# Small ribosomal subunit protein eS28 (RpS28b) in Drosophila melanogaster [Q9W334]

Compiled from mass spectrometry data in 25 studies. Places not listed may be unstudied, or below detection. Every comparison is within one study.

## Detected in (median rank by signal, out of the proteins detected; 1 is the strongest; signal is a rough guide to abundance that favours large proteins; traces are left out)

larva	no. 150 of 5100 (2 studies, 120 to 180)
prepupa	no. 180 of 6900 (1 study)
testis	no. 230 of 5700 (1 study)
S2 cells	no. 180 of 1400 (1 study)
S2 cells (Drosophila melanogaster with Cricket paralysis virus)	no. 230 of 1400 (1 study)
midgut	no. 280 of 1900 (2 studies, 230 to 330)
flight muscle	no. 340 of 2200 (1 study)
whole body	no. 410 of 3100 (3 studies, 220 to 460)
embryo	no. 320 of 1600 (1 study)
S2R+ cells	no. 650 of 4200 (1 study)
male accessory gland	no. 400 of 1500 (1 study)
head	no. 730 of 4600 (4 studies, 520 to 1100)
preblastoderm embryo extract	no. 910 of 2500 (1 study)
female reproductive tract	no. 760 of 1700 (1 study)

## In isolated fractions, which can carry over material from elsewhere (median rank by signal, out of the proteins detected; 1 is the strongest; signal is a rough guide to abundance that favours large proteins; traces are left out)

embryo, nucleus	no. 22 of 3600 (1 study)
L2-4 cells, membranes	no. 39 of 3900 (1 study)
L2-4 cells, cytoplasm	no. 70 of 3300 (1 study)
L2-4 cells, soluble nuclear extract	no. 84 of 3800 (1 study)
S2 cells, lipid droplets	no. 92 of 4100 (1 study)
L2-4 cells, chromatin	no. 96 of 3400 (1 study)
L2-4 cells, final pellet	no. 110 of 3300 (1 study)
Kc167 cells, nucleus	no. 260 of 3600 (1 study)
brain, mitochondria	no. 510 of 2000 (1 study)

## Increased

salm knockdown vs wild type [indirect flight muscles of adult Drosophila melanogaster]: 1.5x (n=2)
Fl(2)d knockdown vs lacZ control knockdown [Drosophila S2R+ cells]: 2.3x (n=4)

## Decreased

POLγ exonuclease-deficient mtDNA mutator vs tamas wild-type control [fat body of third instar Drosophila melanogaster larvae]: 2x (n=4)

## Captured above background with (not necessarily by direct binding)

ER BirA*G3-ER vs cytosolic V5-TurboID labeling [NeutrAvidin pull-downs of biotinylated proteins from fat body of Drosophila melanogaster larvae 0 h after wing imaginal disc ablation]: 2.3x (n=3)
UV crosslinked vs non-crosslinked [oligo-dT polyA+ RNA pull-downs from Drosophila S2 cells]: 4.5x (n=3)
formaldehyde crosslinked vs non-crosslinked [oligo-dT polyA+ RNA pull-downs from Drosophila S2 cells]: 6.3x (n=3)
formaldehyde crosslinked vs non-crosslinked [peptides released from oligo-dT pull-downs of Drosophila S2 cells]: quantified only in FA (n=3)